Title: Ikbkb – Inhibitor of nuclear factor kappa-B kinase subunit beta in Rattus norvegicus [Q9QY78]

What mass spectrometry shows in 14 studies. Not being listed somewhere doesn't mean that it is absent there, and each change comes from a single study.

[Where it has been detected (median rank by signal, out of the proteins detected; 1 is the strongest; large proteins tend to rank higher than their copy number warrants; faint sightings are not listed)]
  PC12 cells	rank 1600 of 2900 (2 studies, 980 to 2200)
  INS-1E cells	rank 3600 of 10000 (1 study)
  NR8383 cells	rank 2800 of 6000 (1 study)
  INS-1 cells	rank 2600 of 5000 (1 study)
  glomerulus	rank 3100 of 6200 (1 study)
  prostate	rank 2700 of 3900 (1 study)
  heart	rank 3500 of 6700 (1 study)
  liver	rank 3200 of 5200 (2 studies, 2300 to 4200)
  kidney tubules	rank 3500 of 5900 (1 study)
  neurointermediate lobe of pituitary	rank 4200 of 7400 (2 studies, 3500 to 4800)
  cultured neuronal cells	rank 3900 of 6300 (1 study)
  primitive heart tube	rank 4600 of 7100 (1 study)

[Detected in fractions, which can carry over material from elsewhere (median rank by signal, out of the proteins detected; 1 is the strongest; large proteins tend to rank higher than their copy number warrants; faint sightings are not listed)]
  INS-1E cells, cytoplasm	rank 1600 of 6800 (1 study)

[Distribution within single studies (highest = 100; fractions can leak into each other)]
  fractions of INS-1E cells: cytoplasm 100, whole 30, nucleus 4, membranes 3

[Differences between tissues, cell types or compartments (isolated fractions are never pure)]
  Rattus norvegicus INS-1E cells; cytoplasm vs total lysate: 2.6x higher (n=3)
  Rattus norvegicus INS-1E cells; membrane fraction vs total lysate: 11x lower (n=3)
  Rattus norvegicus INS-1E cells; nucleus vs total lysate: 8.3x lower (n=3)